# EOG090X09NN – GDP-4-keto-6-deoxy-D-mannose-3,5-epimerase-4-reductase, Daphnia magna

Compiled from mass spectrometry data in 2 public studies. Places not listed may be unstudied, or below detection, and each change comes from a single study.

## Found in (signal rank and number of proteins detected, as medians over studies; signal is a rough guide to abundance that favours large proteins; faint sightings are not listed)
gut [rank 1000 of 5000 (1 study)]
whole body [rank 1200 of 4400 (1 study)]
whole organism [rank 1000 of 2300 (1 study)]